## LOC100806917 – Cytochrome b-c1 complex subunit Rieske, mitochondrial, Glycine max

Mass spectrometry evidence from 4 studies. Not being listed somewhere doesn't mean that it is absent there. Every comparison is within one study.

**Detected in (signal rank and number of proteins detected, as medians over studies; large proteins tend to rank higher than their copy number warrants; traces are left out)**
* root: rank 1000 of 5500 (1 study)
* tofu: rank 780 of 1300 (1 study)
* radicle: rank 1400 of 3100 (1 study)
* leaf: rank 3700 of 7200 (1 study)